**eif2b5, Translation initiation factor eIF2B subunit epsilon in Danio rerio [A8WG65]**

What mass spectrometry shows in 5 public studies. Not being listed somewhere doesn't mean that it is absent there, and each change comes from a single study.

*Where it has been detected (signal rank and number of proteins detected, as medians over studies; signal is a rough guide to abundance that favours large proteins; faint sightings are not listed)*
- PAC2 cells | #1800 of 6400 (1 study)
- liver | #2000 of 5200 (1 study)
- larval trunk | #2800 of 5700 (1 study)
- ventricle | #3400 of 5000 (1 study)
- atrium | #3600 of 5300 (1 study)
- larva | #4000 of 6000 (1 study)